# Sus scrofa ANXA13 (Annexin) [A0A287A080]

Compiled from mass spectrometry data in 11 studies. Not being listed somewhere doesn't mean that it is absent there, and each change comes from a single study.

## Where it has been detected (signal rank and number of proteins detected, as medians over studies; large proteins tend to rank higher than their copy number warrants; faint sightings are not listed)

* jejunum: #200 of 3500 (1 study)
* ileum: #200 of 3300 (1 study)
* jejunum: #320 of 1300 (1 study)
* duodenum: #560 of 3500 (1 study)
* pancreatic ductal organoids: #900 of 8300 (1 study)
* kidney: #600 of 3300 (1 study)
* cecum: #630 of 3500 (1 study)
* stomach pylorus: #680 of 3000 (1 study)
* jejunum (Sus scrofa domesticus with Porcine epidemic diarrhea virus): #470 of 1300 (1 study)
* lung: #900 of 4600 (1 study)
* distal colon: #1500 of 3200 (1 study)
* endometrium: #1900 of 5100 (1 study)
* lung: #1900 of 4200 (2 studies, 530 to 3200)
* pancreas: #2600 of 6900 (1 study)
* proximal colon: #2200 of 3500 (1 study)
* lung lower lobe: #2200 of 3200 (1 study)
* liver: #3700 of 5600 (1 study)

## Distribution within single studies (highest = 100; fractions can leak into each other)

* jejunum 100, distal colon 49, proximal colon 44

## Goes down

* PEDV infection vs uninfected control [jejunum of 7-day-old piglets]: 1.7x (n=7)

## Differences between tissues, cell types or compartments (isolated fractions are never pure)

* jejunum vs proximal colon [gastrointestinal mucus of adult pig]: 2.1x higher (n=3)